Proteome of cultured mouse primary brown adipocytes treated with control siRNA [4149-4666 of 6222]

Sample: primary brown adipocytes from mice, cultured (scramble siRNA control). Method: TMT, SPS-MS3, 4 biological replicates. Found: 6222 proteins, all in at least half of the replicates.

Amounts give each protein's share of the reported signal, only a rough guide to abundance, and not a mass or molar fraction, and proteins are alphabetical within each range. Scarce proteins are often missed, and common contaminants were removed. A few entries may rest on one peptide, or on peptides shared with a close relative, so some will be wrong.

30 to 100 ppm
Symbol	Name
Abat	4-aminobutyrate aminotransferase, mitochondrial
Abcc5	ATP-binding cassette sub-family C member 5
Abhd11	sn-1-specific diacylglycerol lipase ABHD11
Abhd13	Protein ABHD13
Acox2	Peroxisomal acyl-coenzyme A oxidase 2
Adam10	Disintegrin and metalloproteinase domain-containing protein 10
Adck5	Uncharacterized aarF domain-containing protein kinase 5
Adcy6	Adenylate cyclase type 6
Ado	2-aminoethanethiol dioxygenase
Adprs	ADP-ribosylhydrolase ARH3
Adrb3	Beta-3 adrenergic receptor
Agpat5	1-acyl-sn-glycerol-3-phosphate acyltransferase epsilon
Akap10	A-kinase anchor protein 10, mitochondrial
Alg14	UDP-N-acetylglucosamine transferase subunit ALG14
Alpl	Alkaline phosphatase, tissue-nonspecific isozyme
Amotl2	Angiomotin-like protein 2
Ap1s1	AP-1 complex subunit sigma-1A
Ap4e1	AP-4 complex subunit epsilon-1
Apbb1ip	Amyloid beta A4 precursor protein-binding family B member 1-interacting protein
Arhgef11	Rho guanine nucleotide exchange factor (GEF) 11
Arl4a	ADP-ribosylation factor-like protein 4A
Arpc5l	Actin-related protein 2/3 complex subunit 5-like protein
Asap1	Arf-GAP with SH3 domain, ANK repeat and PH domain-containing protein 1
Ascc1	Activating signal cointegrator 1 complex subunit 1
Atad2b	ATPase family, AAA domain-containing 2B
Atp6v0c	V-type proton ATPase 16 kDa proteolipid subunit c
Atraid	All-trans retinoic acid-induced differentiation factor
Aurkaip1	Small ribosomal subunit protein mS38
B3gat3	Galactosylgalactosylxylosylprotein 3-beta-glucuronosyltransferase 3
Bcar1	Breast cancer anti-estrogen resistance protein 1
Bcl7a	B-cell CLL/lymphoma 7 protein family member A
Bms1	BMS1 homolog, ribosome assembly protein (Yeast)
Bnip3l	BCL2/adenovirus E1B 19 kDa protein-interacting protein 3-like
Bptf	Bromodomain PHD finger transcription factor
Brd7	Bromodomain-containing protein 7
Brd9	Bromodomain-containing protein 9
Ca13	Carbonic anhydrase 13
Camkk2	Calcium/calmodulin-dependent protein kinase kinase 2
Cant1	Soluble calcium-activated nucleotidase 1
Ccdc43	Coiled-coil domain-containing protein 43
Ccdc86	Coiled-coil domain-containing protein 86
Ccdc88a	Girdin
Ccdc91	Coiled-coil domain-containing protein 91
Ccnt2	Cyclin-T2
Cd151	CD151 antigen
Cd63	CD63 antigen
Cd80	T-lymphocyte activation antigen CD80
Cdc37l1	Hsp90 co-chaperone Cdc37-like 1
Cdipt	CDP-diacylglycerol--inositol 3-phosphatidyltransferase
Cdk1	Cyclin-dependent kinase 1
Cdk2	Cyclin-dependent kinase 2
Cdk7	Cyclin-dependent kinase 7
Cebpb	CCAAT/enhancer-binding protein beta
Cers5	Ceramide synthase 5
Cert1	Ceramide transfer protein
Ces1e	Carboxylesterase 1E
Cfap410	Cilia- and flagella-associated protein 410
Cggbp1	CGG triplet repeat-binding protein 1
Chac2	Putative glutathione-specific gamma-glutamylcyclotransferase 2
Chchd2	Coiled-coil-helix-coiled-coil-helix domain-containing protein 2
Chchd4	Mitochondrial intermembrane space import and assembly protein 40
Chchd7	Coiled-coil-helix-coiled-coil-helix domain-containing protein 7
Chlsn	Cholesin
Chmp1b2	Charged multivesicular body protein 1B2
Cidea	Lipid transferase CIDEA
Clcn3	H(+)/Cl(-) exchange transporter 3
Cmc2	COX assembly mitochondrial protein 2 homolog
Cnn2	Calponin-2
Cnot7	CCR4-NOT transcription complex subunit 7
Cnpy2	Protein canopy homolog 2
Cnpy3	Protein canopy homolog 3
Commd8	COMM domain-containing protein 8
Coq7	NADPH-dependent 3-demethoxyubiquinone 3-hydroxylase, mitochondrial
Cpne2	Copine-2
Creb1	Cyclic AMP-responsive element-binding protein 1
Crlf3	Cytokine receptor-like factor 3
Ctbp1	C-terminal-binding protein 1
Cthrc1	Collagen triple helix repeat-containing protein 1
Ctr9	RNA polymerase-associated protein CTR9 homolog
Ctu2	Cytoplasmic tRNA 2-thiolation protein 2
Cwc27	Spliceosome-associated protein CWC27 homolog
Cwf19l2	CWF19-like protein 2
Cyhr1	Cysteine and histidine-rich protein 1
D17h6s53e	Uncharacterized protein C6orf47 homolog
Daam1	Disheveled-associated activator of morphogenesis 1
Dab2ip	Disabled homolog 2-interacting protein
Dcaf6	DDB1- and CUL4-associated factor 6
Dcakd	Dephospho-CoA kinase domain-containing protein
Dctn5	Dynactin subunit 5
Dctpp1	dCTP pyrophosphatase 1
Dcun1d4	DCN1-like protein 4
Ddx20	Probable ATP-dependent RNA helicase DDX20
Dennd2d	DENN domain-containing protein 2D
Derl1	Derlin-1
Dicer1	Endoribonuclease Dicer
Dido1	Death-inducer obliterator 1
Dmac2l	ATP synthase subunit s, mitochondrial
Dnajc24	DnaJ homolog subfamily C member 24
Dnajc5	DnaJ homolog subfamily C member 5
Dohh	Deoxyhypusine hydroxylase
Dolk	Dolichol kinase
Dpf2	Zinc finger protein ubi-d4
Dpysl4	Dihydropyrimidinase-related protein 4
Dram2	DNA damage-regulated autophagy modulator protein 2
Dynlt1	Dynein light chain Tctex-type 1
Eaf1	ELL-associated factor 1
Ebf4	Transcription factor COE4
Ecd	Protein ecdysoneless homolog
Efhd2	EF-hand domain-containing protein D2
Ehbp1	EH domain-binding protein 1
Eipr1	EARP and GARP complex-interacting protein 1
Enpp5	Ectonucleotide pyrophosphatase/phosphodiesterase family member 5
Entpd5	Ectonucleoside triphosphate diphosphohydrolase 5
Ep400	E1A-binding protein p400
Ercc2	General transcription and DNA repair factor IIH helicase subunit XPD
Ercc3	General transcription and DNA repair factor IIH helicase/translocase subunit XPB
Esrra	Steroid hormone receptor ERR1
Ewsr1	RNA-binding protein EWS
Exosc4	Exosome complex component RRP41
Exosc6	Exosome complex component MTR3
Exosc7	Exosome complex exonuclease RRP42
Extl3	Exostosin-like 3
Fam107b	Protein FAM107B
Fam117b	Protein FAM117B
Fam151b	Protein FAM151B
Fam177a1	Protein FAM177A1
Farp1	FERM, ARHGEF and pleckstrin domain-containing protein 1
Fbxo30	F-box only protein 30
Fbxo4	F-box only protein 4
Fitm2	Acyl-coenzyme A diphosphatase FITM2
Fkbp14	Peptidyl-prolyl cis-trans isomerase FKBP14
Fmo2	Dimethylaniline monooxygenase [N-oxide-forming] 2
Fn3krp	Ketosamine-3-kinase
Fnbp1l	Formin-binding protein 1-like
Foxo1	Forkhead box protein O1
Fryl	FRY-like transcription coactivator
Fth1	Ferritin heavy chain
Fuca2	Plasma alpha-L-fucosidase
Fundc2	FUN14 domain-containing protein 2
Gadl1	Acidic amino acid decarboxylase GADL1
Gba1	Lysosomal acid glucosylceramidase
Gbp7	Guanylate-binding protein 7
Gde1	Glycerophosphodiester phosphodiesterase 1
Gemin6	Gem-associated protein 6
Gfer	FAD-linked sulfhydryl oxidase ALR
Gid4	Glucose-induced degradation protein 4 homolog
Gltp	Glycolipid transfer protein
Gm3839	Glyceraldehyde-3-phosphate dehydrogenase
Gng7	Guanine nucleotide-binding protein G(I)/G(S)/G(O) subunit gamma-7
Gnptab	N-acetylglucosamine-1-phosphotransferase subunits alpha/beta
Gns	N-acetylglucosamine-6-sulfatase
Gpbp1	Vasculin
Gpr108	Protein GPR108
Gsdme	Gasdermin-E
Gsta3	Glutathione S-transferase A3
Gtpbp8	GTP-binding protein 8
Guk1	Guanylate kinase
H1-1	Histone H1.1
Haus5	HAUS augmin-like complex subunit 5
Hcfc2	Host cell factor 2
Heatr5b	HEAT repeat-containing protein 5B
Heg1	Protein HEG homolog 1
Hexa	Beta-hexosaminidase subunit alpha
Hgsnat	Heparan-alpha-glucosaminide N-acetyltransferase
Hltf	Helicase-like transcription factor
Hnrnph3	Heterogeneous nuclear ribonucleoprotein H3
Hras	GTPase HRas
Ifi35	Interferon-induced 35 kDa protein homolog
Ift22	Intraflagellar transport protein 22 homolog
Igf1r	Insulin-like growth factor 1 receptor
Ilkap	Integrin-linked kinase-associated serine/threonine phosphatase 2C
Immp1l	Mitochondrial inner membrane protease subunit 1
Ints5	Integrator complex subunit 5
Ints8	Integrator complex subunit 8
Irs2	Insulin receptor substrate 2
Isca2	Iron-sulfur cluster assembly 2 homolog, mitochondrial
Isy1	Pre-mRNA-splicing factor ISY1 homolog
Jarid2	Protein Jumonji
Jund	Transcription factor JunD
Kat7	Histone acetyltransferase KAT7
Kctd13	BTB/POZ domain-containing adapter for CUL3-mediated RhoA degradation protein 1
Kiaa2013	Uncharacterized protein KIAA2013
Kifap3	Kinesin-associated protein 3
Kpna2	Importin subunit alpha-1
Kri1	Protein KRI1 homolog
Lcp1	Plastin-2
Leo1	RNA polymerase-associated protein LEO1
Lipt2	Octanoyl-[acyl-carrier-protein]:protein N-octanoyltransferase LIPT2, mitochondrial
Lrp1b	Low-density lipoprotein receptor-related protein 1B
Lrrc20	Leucine-rich repeat-containing protein 20
Lsm14b	Protein LSM14 homolog B
Lsm6	U6 snRNA-associated Sm-like protein LSm6
Lxn	Latexin
Lysmd2	LysM and putative peptidoglycan-binding domain-containing protein 2
Lyst	Lysosomal-trafficking regulator
Maged2	Maged2 protein
Mak16	Protein MAK16 homolog
Maob	Amine oxidase [flavin-containing] B
Map3k2	Mitogen-activated protein kinase kinase kinase 2
Map3k7	Mitogen-activated protein kinase kinase kinase 7
Map4k3	Mitogen-activated protein kinase kinase kinase kinase 3
Mapk6	Mitogen-activated protein kinase 6
Mapkapk5	MAP kinase-activated protein kinase 5
Mbd2	Methyl-CpG-binding domain protein 2
Mblac2	Acyl-coenzyme A thioesterase MBLAC2
Mcm5	DNA replication licensing factor MCM5
Mcmbp	Mini-chromosome maintenance complex-binding protein
Mcub	Calcium uniporter regulatory subunit MCUb, mitochondrial
Mdfic	MyoD family inhibitor domain-containing protein
Met	Hepatocyte growth factor receptor
Mettl13	eEF1A lysine and N-terminal methyltransferase
Mettl3	N(6)-adenosine-methyltransferase catalytic subunit METTL3
Mfap1a	Microfibrillar-associated protein 1A
Mff	Mitochondrial fission factor
Micos10	MICOS complex subunit Mic10
Micu2	Calcium uptake protein 2, mitochondrial
Mkrn2	E3 ubiquitin-protein ligase makorin-2
Mlst8	Target of rapamycin complex subunit LST8
Mmgt1	ER membrane protein complex subunit 5
Mnt	Max-binding protein MNT
Mob1b	MOB kinase activator 1B
Mocs2	Molybdopterin synthase catalytic subunit
Mphosph10	U3 small nucleolar ribonucleoprotein protein MPP10
Mphosph8	M-phase phosphoprotein 8
Ms4a4d	Membrane-spanning 4-domains subfamily A member 4D
Mterf2	Transcription termination factor 2, mitochondrial
Mtfp1	Mitochondrial fission process protein 1
Mtfr1l	Mitochondrial fission regulator 1-like
Mtnd5	NADH-ubiquinone oxidoreductase chain 5
Mtrfr	Mitochondrial translation release factor in rescue
Mtx3	Metaxin
Myl6b	Myosin light chain 6B
Naa30	N-alpha-acetyltransferase 30
Naa40	N-alpha-acetyltransferase 40
Nadsyn1	Glutamine-dependent NAD(+) synthetase
Nav1	Neuron navigator 1
Ncaph	Condensin complex subunit 2
Ncoa5	Nuclear receptor coactivator 5
Ndufaf3	NADH dehydrogenase [ubiquinone] 1 alpha subcomplex assembly factor 3
Ndufb3	NADH dehydrogenase [ubiquinone] 1 beta subcomplex subunit 3
Nek1	Serine/threonine-protein kinase Nek1
Neu1	Sialidase-1
Nipbl	Nipped-B-like protein
Nipsnap1	Protein NipSnap homolog 1
Nmd3	60S ribosomal export protein NMD3
Nosip	Nitric oxide synthase-interacting protein
Nrbp1	Nuclear receptor-binding protein
Nt5dc1	5'-nucleotidase domain-containing protein 1
Nubpl	Iron-sulfur cluster transfer protein NUBPL
Nudcd3	NudC domain-containing protein 3
Nudt13	NAD(P)H pyrophosphatase NUDT13, mitochondrial
Nudt2	Bis(5'-nucleosyl)-tetraphosphatase [asymmetrical]
Nup43	Nucleoporin Nup43
Oma1	Metalloendopeptidase OMA1, mitochondrial
Osmr	Oncostatin-M-specific receptor subunit beta
Ostc	Oligosaccharyltransferase complex subunit OSTC
P33monox	Putative monooxygenase p33MONOX
Pacs2	Phosphofurin acidic cluster sorting protein 2
Paip1	Polyadenylate-binding protein-interacting protein 1
Pam16	Mitochondrial import inner membrane translocase subunit TIM16
Paqr9	Membrane progesterone receptor epsilon
Parg	Poly(ADP-ribose) glycohydrolase
Parp12	Protein mono-ADP-ribosyltransferase PARP12
Pcdhga7	Protocadherin gamma subfamily A, 7
Pctp	Phosphatidylcholine transfer protein
Pde2a	cGMP-dependent 3',5'-cyclic phosphodiesterase
Pde4a	3',5'-cyclic-AMP phosphodiesterase 4A
Pdlim2	PDZ and LIM domain protein 2
Pdlim7	PDZ and LIM domain protein 7
Pdzd8	PDZ domain-containing protein 8
Pet100	Protein PET100 homolog, mitochondrial
Pex11a	Peroxisomal membrane protein 11A
Pex26	Peroxisome assembly protein 26
Pfn2	Profilin-2
Phactr4	Phosphatase and actin regulator 4
Phf10	PHD finger protein 10
Phf3	PHD finger protein 3
Phospho2	Pyridoxal phosphate phosphatase PHOSPHO2
Pi4k2a	Phosphatidylinositol 4-kinase type 2-alpha
Pigg	Phosphatidylinositol glycan anchor biosynthesis, class G
Pih1d1	PIH1 domain-containing protein 1
Pik3ap1	Phosphoinositide 3-kinase adapter protein 1
Pik3ca	Phosphatidylinositol 4,5-bisphosphate 3-kinase catalytic subunit alpha isoform
Pip4k2b	Phosphatidylinositol 5-phosphate 4-kinase type-2 beta
Pip4p2	Type 2 phosphatidylinositol 4,5-bisphosphate 4-phosphatase
Pkd2	Polycystin-2
Pla2g15	Lysosomal phospholipase A and acyltransferase
Pld3	5'-3' exonuclease PLD3
Plek	Pleckstrin
Plgrkt	Plasminogen receptor (KT)
Pltp	Phospholipid transfer protein
Pnisr	Arginine/serine-rich protein PNISR
Pnkd	Probable thioesterase PNKD
Pola2	DNA polymerase alpha subunit B
Polr1a	DNA-directed RNA polymerase I subunit RPA1
Polr2g	DNA-directed RNA polymerase II subunit RPB7
Polr2h	DNA-directed RNA polymerases I, II, and III subunit RPABC3
Polr3a	DNA-directed RNA polymerase subunit
Polr3c	DNA-directed RNA polymerase III subunit RPC3
Ppara	Peroxisome proliferator-activated receptor alpha
Pparg	Peroxisome proliferator-activated receptor gamma
Ppig	Peptidyl-prolyl cis-trans isomerase G
Ppm1k	Protein phosphatase Mn(2+)-dependent 1K
Ppp1cb	Serine/threonine-protein phosphatase PP1-beta catalytic subunit
Ppp1r3b	Protein phosphatase 1 regulatory subunit 3B
Prcc	Papillary Renal Cell carcinoma (Translocation-associated)
Prpsap1	Phosphoribosyl pyrophosphate synthase-associated protein 1
Prrc2b	Protein PRRC2B
Psmb8	Proteasome subunit beta type-8
Psmd9	26S proteasome non-ATPase regulatory subunit 9
Psmf1	Proteasome inhibitor PI31 subunit
Ptbp2	Polypyrimidine tract-binding protein 2
Ptbp3	Polypyrimidine tract-binding protein 3
Pwp1	Periodic tryptophan protein 1 homolog
Q3TQI7	Splicing factor C9orf78 homolog
Q8BGK9	Uncharacterized protein C3orf18 homolog
Q8C5K5	Uncharacterized protein CXorf38 homolog
R3hdm1	R3H domain-containing 1
Rab11fip1	Rab11 family-interacting protein 1
Rab22a	Ras-related protein Rab-22A
Rab30	Ras-related protein Rab-30
Rab4a	Ras-related protein Rab-4A
Rab4b	Ras-related protein Rab-4B
Rabepk	Rab9 effector protein with kelch motifs
Ralgapa1	Ral GTPase-activating protein subunit alpha-1
Ranbp9	Ran-binding protein 9
Rasa2	Ras GTPase-activating protein 2
Rbbp5	Retinoblastoma-binding protein 5
Rbm3	RNA-binding protein 3
Rbm34	RNA-binding protein 34
Rbm4	RNA-binding protein 4
Rbm42	RNA-binding protein 42
Rbpj	Recombining binding protein suppressor of hairless
Rbsn	Rabenosyn-5
Reep1	Receptor expression-enhancing protein 1
Reep3	Receptor expression-enhancing protein 3
Retn	Resistin
Rgcc	Regulator of cell cycle RGCC
Rnf185	E3 ubiquitin-protein ligase RNF185
Rnf25	E3 ubiquitin-protein ligase RNF25
Rp2	Protein XRP2
Rpp25l	Ribonuclease P protein subunit p25-like protein
Rprd1b	Regulation of nuclear pre-mRNA domain-containing protein 1B
Rps6ka4	Ribosomal protein S6 kinase alpha-4
Rps6kb1	Ribosomal protein S6 kinase beta-1
Rrp7a	Ribosomal RNA-processing protein 7 homolog A
Rrs1	Ribosome biogenesis regulatory protein homolog
Rtf1	RNA polymerase-associated protein RTF1 homolog
S100a6	Protein S100-A6
Sdc4	Syndecan-4
Sec11a	Signal peptidase complex catalytic subunit SEC11A
Secisbp2l	Selenocysteine insertion sequence-binding protein 2-like
Sema3g	Semaphorin-3G
Setd1a	Histone-lysine N-methyltransferase SETD1A
Sf3b4	Splicing factor 3B subunit 4
Sfr1	Swi5-dependent recombination DNA repair protein 1 homolog
Sft2d3	Vesicle transport protein SFT2C
Sfxn2	Sideroflexin-2
Sh2b1	SH2B adapter protein 1
Sh3bgrl3	SH3 domain-binding glutamic acid-rich-like protein 3
Shank2	SH3 and multiple ankyrin repeat domains protein 2
Sigmar1	Sigma non-opioid intracellular receptor 1
Sirt3	NAD-dependent protein deacetylase sirtuin-3
Sirt4	NAD-dependent protein lipoamidase sirtuin-4, mitochondrial
Slc25a33	Solute carrier family 25 member 33
Slc25a34	Solute carrier family 25 member 34
Slc25a44	Solute carrier family 25 member 44
Slc2a1	Solute carrier family 2, facilitated glucose transporter member 1
Slc2a4	Solute carrier family 2, facilitated glucose transporter member 4
Slc2a8	Solute carrier family 2, facilitated glucose transporter member 8
Slc30a6	Zinc transporter 6
Slc35a1	CMP-sialic acid transporter
Slc43a3	Equilibrative nucleobase transporter 1
Slc44a1	Choline transporter-like protein 1
Slc7a6	Y+L amino acid transporter 2
Smarca2	SWI/SNF-related matrix-associated actin-dependent regulator of chromatin subfamily A member 2
Smg8	Nonsense-mediated mRNA decay factor SMG8
Smim12	Small integral membrane protein 12
Smim20	Small integral membrane protein 20
Smyd2	N-lysine methyltransferase SMYD2
Snx13	Sorting nexin-13
Snx9	Sorting nexin-9
Sp1	Transcription factor Sp1
Spcs1	Signal peptidase complex subunit 1
Spry4	Protein sprouty homolog 4
Srl	Sarcalumenin
Srpx	Sushi-repeat-containing protein SRPX
Srsf3	Serine/arginine-rich splicing factor 3
Srsf5	Serine/arginine-rich splicing factor 5
Srxn1	Sulfiredoxin-1
Ssr4	Translocon-associated protein subunit delta
Stim2	Stromal interaction molecule 2
Stk16	Serine/threonine-protein kinase 16
Stn1	CST complex subunit STN1
Stom	Stomatin
Stx17	Syntaxin-17
Surf1	Surfeit locus protein 1
Syngr2	Synaptogyrin-2
Synj2	Synaptojanin-2
Sypl1	Synaptophysin-like protein 1
Tango6	Transport and Golgi organization protein 6 homolog
Tap1	Antigen peptide transporter 1
Tarbp1	tRNA (guanosine(18)-2'-O)-methyltransferase TARBP1
Taz	Tafazzin family protein
Tbc1d7	TBC1 domain family member 7
Tbl1xr1	F-box-like/WD repeat-containing protein TBL1XR1
Tcaf1	TRPM8 channel-associated factor 1
Tcp11l2	T-complex protein 11-like protein 2
Tes	Testin
Thap11	THAP domain-containing protein 11
Them4	Acyl-coenzyme A thioesterase THEM4
Thnsl2	Threonine synthase-like 2
Thtpa	Thiamine-triphosphatase
Timm17b	Mitochondrial import inner membrane translocase subunit Tim17-B
Timm8a1	Mitochondrial import inner membrane translocase subunit Tim8 A
Tmem119	Transmembrane protein 119
Tmem131	Transmembrane protein 131
Tmem168	Transmembrane protein 168
Tmem177	Transmembrane protein 177
Tmem209	Transmembrane protein 209
Tmem263	Transmembrane protein 263
Tnc	Tenascin
Tra2a	Transformer-2 protein homolog alpha
Trappc5	Trafficking protein particle complex subunit 5
Trim33	E3 ubiquitin-protein ligase TRIM33
Trip13	Pachytene checkpoint protein 2 homolog
Trmt10a	tRNA methyltransferase 10 homolog A
Trmt112	Multifunctional methyltransferase subunit TRM112-like protein
Trmt2a	tRNA (uracil-5-)-methyltransferase homolog A
Tshr	Thyrotropin receptor
Tssc4	U5 small nuclear ribonucleoprotein TSSC4
Ttc39b	Tetratricopeptide repeat protein 39B
Tti2	TELO2-interacting protein 2
Tulp3	Tubby-related protein 3
Tusc3	Dolichyl-diphosphooligosaccharide--protein glycosyltransferase subunit TUSC3
Tvp23b	Golgi apparatus membrane protein TVP23 homolog B
Txnrd3	Thioredoxin reductase 3
Tyms	Thymidylate synthase
Tysnd1	Peroxisomal leader peptide-processing protease
U2af1	Splicing factor U2AF 35 kDa subunit
Ublcp1	Ubiquitin-like domain-containing CTD phosphatase 1
Ubp1	Upstream-binding protein 1
Uckl1	Uridine-cytidine kinase-like 1
Unk	RING finger protein unkempt homolog
Vamp2	Vesicle-associated membrane protein 2
Vamp3	Vesicle-associated membrane protein 3
Vasp	Vasodilator-stimulated phosphoprotein
Washc1	WASH complex subunit 1
Washc3	WASH complex subunit 3
Wdfy3	WD repeat and FYVE domain-containing protein 3
Wdr24	GATOR2 complex protein WDR24
Wdr48	WD repeat-containing protein 48
Wdr53	WD repeat-containing protein 53
Wrnip1	ATPase WRNIP1
Xrcc5	X-ray repair cross-complementing protein 5
Ybx2	Y box protein 2
Yes1	Tyrosine-protein kinase Yes
Yipf4	Protein YIPF4
Zbtb20	Zinc finger and BTB domain-containing protein 20
Zcchc8	Zinc finger CCHC domain-containing protein 8
Zdhhc17	Palmitoyltransferase ZDHHC17
Zdhhc20	Palmitoyltransferase ZDHHC20
Zfand6	AN1-type zinc finger protein 6
Zfp384	Zinc finger protein 384
Zfpl1	Zinc finger protein-like 1
Zfyve1	Zinc finger FYVE domain-containing protein 1
Zhx1	Zinc fingers and homeoboxes protein 1
Znf143	Zinc finger protein 143

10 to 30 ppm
Symbol	Protein name
2310061I04Rik	RIKEN cDNA 2310061I04 gene
Aagab	Alpha- and gamma-adaptin-binding protein p34
Ankrd46	Ankyrin repeat domain-containing protein 46
Arl6	ADP-ribosylation factor-like protein 6
Bccip	BRCA2 and CDKN1A-interacting protein
Bpgm	Bisphosphoglycerate mutase
Capns1	Calpain small subunit 1
Cd81	CD81 antigen
Cep120	Centrosomal protein of 120 kDa
Chd1	Chromodomain-helicase-DNA-binding protein 1
Copz1	Coatomer subunit zeta-1
Cox6a1	Cytochrome c oxidase subunit 6A1, mitochondrial
Ddr2	Discoidin domain-containing receptor 2
Dnajc4	DnaJ homolog subfamily C member 4
Dph2	2-(3-amino-3-carboxypropyl)histidine synthase subunit 2
Elp6	Elongator complex protein 6
Eps8l2	Epidermal growth factor receptor kinase substrate 8-like protein 2
Ergic2	Endoplasmic reticulum-Golgi intermediate compartment protein 2
Fdx2	Ferredoxin-2, mitochondrial
Fmo5	Flavin-containing monooxygenase 5
Gcc1	GRIP and coiled-coil domain-containing protein 1
Gprasp3	G protein-coupled receptor associated sorting protein 3
Gramd1a	Protein Aster-A
Josd2	Josephin-2
Krr1	KRR1 small subunit processome component homolog
Luc7l	Putative RNA-binding protein Luc7-like 1
Maco1	Macoilin
Nes	Nestin
Nnmt	Nicotinamide N-methyltransferase
Ntpcr	Cancer-related nucleoside-triphosphatase homolog
Nudt3	Diphosphoinositol polyphosphate phosphohydrolase 1
Nup37	Nucleoporin Nup37
Odr4	Protein odr-4 homolog
Ogfod1	Prolyl 3-hydroxylase OGFOD1
Pex11g	Peroxisomal membrane protein 11C
Pithd1	PITH domain-containing protein 1
Pogz	Pogo transposable element with ZNF domain
Rpe	Ribulose-phosphate 3-epimerase
Sf3b6	Splicing factor 3B subunit 6
Smad5	Mothers against decapentaplegic homolog 5
Smoc1	SPARC-related modular calcium-binding protein 1
Snx10	Sorting nexin-10
Timm9	Mitochondrial import inner membrane translocase subunit Tim9
Tmem192	Transmembrane protein 192
Tpk1	Thiamine pyrophosphokinase 1
Tradd	Tumor necrosis factor receptor type 1-associated DEATH domain protein
Tsen34	tRNA-splicing endonuclease subunit Sen34
Twnk	Twinkle mtDNA helicase
Vasn	Vasorin
Zfp292	Zinc finger protein 292